## Celf1 (CUGBP Elav-like family member 1), Mus musculus (entries 1 to 169 of 338)

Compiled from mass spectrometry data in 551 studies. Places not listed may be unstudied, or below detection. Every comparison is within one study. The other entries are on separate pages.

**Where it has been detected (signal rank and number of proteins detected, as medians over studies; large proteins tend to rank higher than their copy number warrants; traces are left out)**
- forebrain excitatory neurons | rank 190 of 4700 (1 study)
- pluripotent stem cells | rank 590 of 7000 (1 study)
- mIMCD-3 cells | rank 500 of 5100 (2 studies, 310 to 690)
- E0771 cells | rank 600 of 6000 (1 study)
- small cell lung cancer cells | rank 660 of 5700 (1 study)
- posterior presomitic mesoderm | rank 750 of 7400 (1 study)
- MEF cells | rank 630 of 5100 (1 study)
- anterior presomitic mesoderm | rank 800 of 7500 (1 study)
- somites | rank 800 of 7500 (1 study)
- kidney medullary cells | rank 600 of 4200 (1 study)
- spermatocytes | rank 780 of 7000 (1 study)
- cardiac outflow tract | rank 740 of 6200 (1 study)
- retinal progenitor cells | rank 670 of 4700 (1 study)
- activated splenocytes | rank 720 of 5000 (1 study)
- MH22a cells | rank 810 of 6300 (1 study)
- lens | rank 570 of 3100 (2 studies, 550 to 590)
- head | rank 810 of 5800 (1 study)
- lung adenocarcinoma cells | rank 820 of 5500 (1 study)
- BMA3.1A7 cells | rank 870 of 5500 (1 study)
- γδT17 cells | rank 930 of 6100 (1 study)
- neocortex | rank 940 of 5100 (1 study)
- Neuro-2a cells | rank 1100 of 6900 (3 studies, 860 to 1200)
- dentate gyrus granule cell layer | rank 840 of 3700 (1 study)
- embryonic stem cells | rank 980 of 5000 (25 studies, middle half 770 to 1200)
- ML-1 cells | rank 1200 of 7000 (1 study)
- spermatogonia | rank 1100 of 5900 (2 studies, 950 to 1200)
- embryo | rank 1000 of 5400 (2 studies, 970 to 1100)
- cortical neurons (Mus musculus with West Nile virus) | rank 1000 of 4800 (1 study)
- lymph node T cells | rank 1200 of 7000 (1 study)
- intestinal epithelial cells | rank 1300 of 7300 (1 study)
- spinal cord stem cell cultures | rank 1100 of 4900 (1 study)
- neural stem cells | rank 980 of 4000 (3 studies, 870 to 1100)
- J774A.1 cells | rank 1200 of 5900 (1 study)
- Paneth cells (Mus musculus with Salmonella enterica) | rank 1100 of 4600 (1 study)
- Y1 cells | rank 920 of 3400 (1 study)
- Paneth cells | rank 1100 of 4600 (1 study)
- LLC cells | rank 1200 of 5500 (1 study)
- primary myoblasts | rank 1100 of 5000 (2 studies, 830 to 1400)
- AML12 cells | rank 1000 of 4100 (3 studies, 980 to 1100)
- stomach | rank 1500 of 8000 (2 studies, 1400 to 1500)
- gastruloids | rank 1200 of 5000 (1 study)
- CD4+ T cells | rank 1400 of 7100 (7 studies, 940 to 2300)
- thymus | rank 1500 of 7800 (3 studies, 1500 to 1600)
- fibroblasts | rank 1400 of 6400 (2 studies, 1000 to 1700)
- orthotopic ovarian tumor | rank 530 of 930 (1 study)
- olfactory bulb | rank 1200 of 4800 (2 studies, 1100 to 1300)
- pancreatic cancer organoids | rank 1200 of 5100 (1 study)
- IMG microglial cells | rank 1500 of 7700 (2 studies, 1400 to 1600)
- muscle stem cells | rank 1300 of 5900 (2 studies, 1000 to 1700)
- ovary | rank 1500 of 6900 (2 studies, 760 to 2200)
- CD8+ T cells | rank 1500 of 6500 (14 studies, middle half 1300 to 1900)
- primary neurons | rank 1700 of 9200 (1 study)
- activated CD4+ T cells | rank 1200 of 4600 (2 studies, 640 to 1800)
- NCU10K cells | rank 1100 of 3600 (1 study)
- pancreatic epithelial cells | rank 1400 of 5400 (1 study)
- cortical neurons | rank 1400 of 5800 (6 studies, 1000 to 1600)
- tail tendon | rank 910 of 2300 (1 study)
- NSC-34 cells | rank 1500 of 6300 (1 study)
- pancreatic cancer cells | rank 1600 of 7100 (1 study)
- Ba/F3 cells | rank 1300 of 4900 (3 studies, 1100 to 1600)
- TtT/GF cells | rank 850 of 2000 (1 study)
- embryonic fibroblasts | rank 1300 of 4800 (22 studies, middle half 1100 to 1900)
- activated B cells | rank 1700 of 7800 (2 studies, 1200 to 2200)
- small intestine epithelium | rank 1300 of 4200 (2 studies, 1200 to 1400)
- naive CD4+ T cells | rank 1200 of 3800 (3 studies, 1100 to 1900)
- BV-2 cells | rank 1500 of 6100 (4 studies, 1200 to 2200)
- alveolar type 2 cells | rank 1200 of 3700 (1 study)
- colon (Mus musculus with Citrobacter rodentium) | rank 1400 of 4700 (1 study)
- jejunum | rank 1500 of 5400 (3 studies, 1100 to 2000)
- neural progenitor cells | rank 1400 of 4600 (2 studies, 970 to 1800)
- CLU177 cells | rank 1300 of 4100 (1 study)
- muscle satellite cells | rank 1100 of 2700 (1 study)
- hippocampal neurons | rank 1800 of 7300 (2 studies, 1700 to 1900)
- bone marrow | rank 1600 of 5700 (2 studies, 1500 to 1600)
- hematopoietic progenitor cells | rank 1700 of 6600 (1 study)
- intestine | rank 1800 of 7600 (3 studies, 1500 to 2300)
- reprogrammed hepatocytes | rank 1300 of 3800 (1 study)
- C2C12 cells | rank 1700 of 6100 (2 studies, 1500 to 1900)
- testis | rank 1700 of 5900 (7 studies, 1100 to 2400)
- preMegE bone marrow progenitors | rank 1400 of 4200 (1 study)
- pre-B cells | rank 1200 of 3000 (2 studies, 1000 to 1300)
- N9 microglia | rank 1700 of 6300 (1 study)
- embryo head | rank 1900 of 7400 (1 study)
- hepatoma cells | rank 2000 of 8600 (1 study)
- mammary tumor cells | rank 1200 of 2800 (2 studies, 1100 to 1300)
- hepatocytes | rank 1900 of 7100 (2 studies, 1500 to 2200)
- iKras PDAC cells | rank 1600 of 5100 (1 study)
- blood progenitor cells | rank 2000 of 8300 (1 study)
- lung tumor-derived cells | rank 1000 of 2000 (1 study)
- spleen | rank 2000 of 7500 (9 studies, middle half 1800 to 2700)
- GT1-7 cells | rank 1400 of 3700 (1 study)
- CGR8 cells | rank 1800 of 6000 (1 study)
- spleen B cells | rank 1700 of 5900 (2 studies, 1500 to 2000)
- LM3 cells | rank 1700 of 5800 (1 study)
- preCFU-E bone marrow progenitors | rank 1500 of 4400 (1 study)
- B16-F10 cells | rank 2000 of 7400 (1 study)
- intestinal organoids | rank 1600 of 4600 (3 studies, 800 to 1600)
- cerebellum | rank 1800 of 6000 (7 studies, 980 to 3400)
- tenocytes | rank 1900 of 6200 (1 study)
- T cells | rank 1900 of 6100 (3 studies, 1800 to 2100)
- spinal cord neural stem cells | rank 1800 of 5400 (1 study)
- gastric epithelial cells | rank 1600 of 4400 (1 study)
- round spermatids | rank 1900 of 6100 (2 studies, 1500 to 2300)
- RIL-175 cells | rank 1100 of 1900 (1 study)
- NIH-3T3 cells | rank 1700 of 4900 (5 studies, 1100 to 2600)
- natural killer cells | rank 1700 of 4600 (1 study)
- embryonic cerebral cortex | rank 1900 of 6200 (2 studies, 1100 to 2700)
- hippocampal CA pyramidal cell layer | rank 1500 of 3800 (1 study)
- osteoclasts | rank 1500 of 3400 (1 study)
- bone marrow pro/pre-B cells | rank 1600 of 4200 (1 study)
- MPC3 cells | rank 1300 of 2500 (1 study)
- heart left ventricle | rank 1700 of 4600 (4 studies, 1400 to 2700)
- blastocyst | rank 1700 of 4400 (3 studies, 920 to 1800)
- liver endothelial cells | rank 1600 of 4100 (1 study)
- Th2 cells | rank 2100 of 7200 (2 studies, 1900 to 2400)
- brain endothelial cells | rank 1700 of 4300 (4 studies, 1200 to 2000)
- lung tumor | rank 1900 of 5500 (1 study)
- sublingual gland | rank 1600 of 3900 (1 study)
- colon | rank 1800 of 4800 (7 studies, 330 to 2600)
- soleus muscle | rank 1800 of 4800 (5 studies, 1400 to 2600)
- microglia | rank 2000 of 6000 (9 studies, middle half 1700 to 2300)
- rectus femoris muscle | rank 1400 of 2700 (1 study)
- dorsal root ganglion | rank 2500 of 8800 (2 studies, 2300 to 2600)
- MIN6 cells | rank 2000 of 5600 (2 studies, 1500 to 2500)
- heart | rank 1800 of 4800 (16 studies, middle half 1600 to 2600)
- lens fiber cells | rank 1300 of 2400 (1 study)
- ileum | rank 2100 of 6100 (1 study)
- frontal cortex | rank 2000 of 5400 (2 studies, 1300 to 2600)
- thoracic aorta | rank 2400 of 7900 (1 study)
- cardiac endothelial cells | rank 1200 of 2100 (1 study)
- cortical astrocytes | rank 2200 of 6500 (1 study)
- subcutaneous adipose tissue | rank 2600 of 8700 (1 study)
- left atrium | rank 2000 of 5300 (2 studies, 1900 to 2100)
- submandibular gland | rank 1700 of 3900 (1 study)
- astrocytes | rank 2300 of 6800 (2 studies, 2000 to 2600)
- Hepa 1-6 cells | rank 2200 of 6100 (2 studies, 1900 to 2500)
- bEnd.3 cells | rank 2000 of 5300 (2 studies, 1800 to 2300)
- striatum | rank 2200 of 6100 (6 studies, 1600 to 3100)
- cancer-associated fibroblasts | rank 2100 of 5500 (1 study)
- B16 cells | rank 2100 of 5600 (1 study)
- lung | rank 2300 of 6400 (10 studies, middle half 2000 to 2500)
- visceral adipose tissue | rank 2700 of 8700 (1 study)
- skeletal muscle | rank 2000 of 4600 (5 studies, 1600 to 3000)
- intestinal crypts | rank 1800 of 4100 (1 study)
- RAW264.7 cells | rank 2100 of 5300 (3 studies, 1500 to 2600)
- cytotoxic T cells | rank 2400 of 6600 (5 studies, 1700 to 3100)
- liver | rank 2100 of 5300 (63 studies, middle half 1800 to 2600)
- brown adipose tissue | rank 2300 of 6000 (4 studies, 950 to 3300)
- oocytes and preimplantation embryos | rank 1500 of 2600 (1 study)
- spinal cord macrophages | rank 2700 of 8400 (1 study)
- Pfa1 embryonic fibroblasts | rank 1300 of 1900 (1 study)
- reticulocytes | rank 1500 of 2500 (1 study)
- MII oocytes | rank 2200 of 5200 (2 studies, 1500 to 2800)
- B cells | rank 2400 of 6800 (2 studies, 1200 to 3700)
- mixed forebrain culture | rank 1700 of 3300 (1 study)
- retina | rank 2100 of 4800 (7 studies, 1100 to 4600)
- paw skin | rank 2500 of 6900 (2 studies, 2200 to 2800)
- distal colon | rank 2300 of 6000 (1 study)
- full-grown oocytes | rank 1800 of 3400 (1 study)
- proximal colon | rank 2300 of 5900 (1 study)
- muscle-tendon junction | rank 1800 of 3400 (1 study)
- oocytes | rank 1800 of 3700 (3 studies, 960 to 2900)
- cerebral cortex | rank 2300 of 5600 (12 studies, middle half 1700 to 2800)
- tendon | rank 1800 of 3600 (1 study)
- adipose tissue | rank 2500 of 6500 (1 study)
- bone marrow inflammatory monocytes | rank 2500 of 6700 (1 study)
- thalamus | rank 2900 of 8800 (1 study)
- kidney | rank 2300 of 5700 (13 studies, middle half 1700 to 2600)
- cortico-hippocampal neurons | rank 1900 of 3800 (1 study)